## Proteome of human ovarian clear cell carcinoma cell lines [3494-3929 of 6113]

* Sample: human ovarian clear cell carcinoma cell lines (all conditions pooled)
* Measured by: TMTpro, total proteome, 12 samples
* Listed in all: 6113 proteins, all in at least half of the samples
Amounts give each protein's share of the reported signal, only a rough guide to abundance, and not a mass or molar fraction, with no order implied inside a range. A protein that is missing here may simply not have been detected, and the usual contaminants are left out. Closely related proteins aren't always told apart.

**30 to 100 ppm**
* ABCC1
* ABHD14B
* ACTR8
* ACYP1
* AFAP1
* AGTRAP
* AKAP5
* ALDH5A1
* ALG5
* ANKRD28
* AP1S1
* AP2S1
* APTX
* ARFGAP2
* ARHGAP21
* ARHGEF18
* ARL3
* ARL6IP5
* ARL8B
* ARNT
* ARPIN
* ARPP19
* ARRDC1
* ASCC2
* ATAD2B
* ATP5F1D
* ATP6V0A2
* ATP6V1D
* ATP6V1F
* ATPAF2
* BABAM2
* BCL10
* BDH1
* BEND3
* BRCC3
* BRK1
* BST2
* BTF3L4
* BUD13
* C12orf57
* C18orf21
* C1D
* CADM4
* CARNMT1
* CASP2
* CBL
* CCDC25
* CCNB2
* CD2BP2
* CDCA3
* CDK13
* CDK16
* CDK17
* CDK5RAP2
* CDKN1B
* CEP250
* CEP350
* CHKB
* CHTF18
* CLPTM1L
* CMTR2
* CNOT11
* CNOT4
* COMMD3
* COQ9
* COX7A2L
* CPSF4
* CRYBG2
* CSTF2T
* CTBP1
* CXorf38
* DAZAP1
* DBT
* DCAF8
* DCUN1D5
* DDA1
* DDX51
* DIPK2A
* DMAP1
* DNTTIP1
* DPY30
* DR1
* DRAP1
* DSN1
* DTNBP1
* DVL2
* DYNLT1
* EIPR1
* ELP3
* ENOPH1
* EPB41
* EPB41L1
* ERAL1
* ERG28
* ERI3
* ESS2
* EXOSC1
* EXOSC2
* FADS2
* FAHD1
* FAHD2A
* FAM118B
* FAM76B
* FAU
* FBXL18
* FKBP14
* FLYWCH2
* FNDC3B
* FOSL2
* FOXRED1
* FSAF1
* FSTL1
* FXN
* FYTTD1
* GAB2
* GADD45GIP1
* GALNT1
* GCDH
* GCFC2
* GEMIN2
* GGPS1
* GM2A
* GNAS
* GNB4
* GNG12
* GNL3L
* GPR108
* GSKIP
* GSTM1
* GSTZ1
* GTF3C2
* H6PD
* HAUS1
* HDAC4
* HINT2
* HLA-A
* HSBP1
* IMP3
* INCENP
* INO80
* INTS2
* INTS5
* INTS6
* INTS9
* IREB2
* ITGB4
* ITPR2
* ITPRIP
* JADE1
* KANSL3
* KAT7
* KDSR
* KGD4
* KIF3A
* KIF3B
* KLHDC4
* KPNA4
* KTI12
* L3HYPDH
* L3MBTL3
* LAMTOR3
* LCLAT1
* LCMT1
* LEO1
* LGMN
* LRRC1
* LRRC8E
* MAK16
* MAN1B1
* MAP2K4
* MAP2K7
* MAPK7
* MAPRE2
* MCFD2
* MED1
* MED15
* MED4
* MED8
* MEMO1
* MEN1
* METTL14
* MIS12
* MIS18A
* MNAT1
* MOB1B
* MORF4L2
* MOXD1
* MPI
* MRPL13
* MRPL16
* MRPL17
* MRPL18
* MRPL22
* MRPL30
* MRPL4
* MRPS11
* MRPS12
* MRPS16
* MRPS28
* MTG1
* MTMR2
* MTMR3
* MTR
* MTRR
* MTX2
* MYD88
* MYL12B
* NAB2
* NBEA
* NCOA3
* NDE1
* NDRG1
* NDRG3
* NDUFA12
* NDUFA7
* NDUFB11
* NDUFB7
* NDUFB8
* NDUFB9
* NDUFC2
* NEK7
* NELFCD
* NGLY1
* NLRX1
* NME2
* NOA1
* NOP53
* NOTCH2
* NR2F2
* NSMCE3
* NT5C3B
* NT5E
* NTPCR
* NUBP2
* NUDT16L1
* OBI1
* OCIAD1
* ODAD2
* ODR4
* OGDHL
* ORC3
* ORC6
* OSBPL2
* P3H4
* P4HA2
* PALLD
* PAM16
* PAX8
* PAXX
* PCLAF
* PCP4
* PDE4DIP
* PDXP
* PECR
* PIH1D1
* PITHD1
* PKN1
* PLXNA1
* PNPO
* POFUT2
* POGK
* POLD2
* POLE3
* POLR1D
* POLR2E
* PPM1B
* PPM1F
* PPOX
* PPP1R12C
* PPP1R21
* PPP3CA
* PPP3R1
* PPP4R3B
* PRKAA2
* PRKAG2
* PRODH
* PRPS2
* PRPSAP2
* PSMB4
* PSMB9
* PTGR1
* PTP4A2
* PTPN13
* PTRH2
* PTRHD1
* PUM2
* PURB
* PYCR1
* PYCR3
* QSOX2
* RAB11A
* RAB3D
* RAB5A
* RAB9A
* RAD23A
* RAP1A
* RASA2
* RBMS2
* RCL1
* RFK
* RGS10
* RHOT2
* RIMOC1
* RIN1
* RIOX2
* RNASEH2A
* RNF126
* RNF25
* RPAP1
* RPL26
* RPS28
* RRAS2
* RSRC1
* RTCA
* RWDD4
* S100A16
* SALL1
* SCAMP4
* SCARB1
* SCLY
* SDE2
* SDSL
* SEC61A1
* SELENOF
* SETDB1
* SF3B6
* SGPP1
* SH2D4A
* SHCBP1
* SLC19A1
* SLC27A4
* SLC33A1
* SLC35A4
* SLC35F6
* SLC38A2
* SLC39A7
* SMAD5
* SMG7
* SMYD3
* SMYD5
* SNRPD1
* SNX30
* SNX7
* SOAT1
* SORBS3
* SOX9
* SPAG7
* SPC25
* SPCS3
* SPP1
* SPRYD4
* SPTY2D1
* SQLE
* SRCAP
* SSU72
* STAT2
* STBD1
* STEEP1
* STK4
* STMN3
* STRBP
* STRIP1
* SUOX
* SURF1
* SYNGR2
* SYPL1
* TAB1
* TARBP2
* TAX1BP1
* TBC1D10B
* TBC1D5
* TCF12
* TDP2
* TGS1
* THOC7
* TIMM10
* TMED5
* TMEM209
* TMEM263
* TMEM33
* TMEM41B
* TMEM87A
* TMSB4X
* TOMM22
* TOPBP1
* TPP1
* TRA2B
* TRAPPC10
* TRAPPC13
* TRAPPC5
* TRIM26
* TRIM3
* TRIO
* TRMT1
* TTYH3
* TUBB4B
* TUBGCP6
* TXNRD2
* UBA5
* UBE2D1
* UBL4A
* UBL5
* UCK2
* UFSP2
* UNC13B
* UNK
* URI1
* USP1
* USP19
* USP6NL
* VAMP3
* VANGL1
* VMA21
* VPS26B
* VPS28
* VPS52
* WASF1
* WDFY3
* WDR4
* WDR47
* WIZ
* XPC
* YTHDF1
* ZBTB7B
* ZC3H4
* ZC3HAV1L
* ZDHHC5
* ZFAND1
* ZFPL1
* ZNF207
* ZNF217
* ZNF346
* ZNF451
* ZNF512B
* ZNG1C
* ZNRD2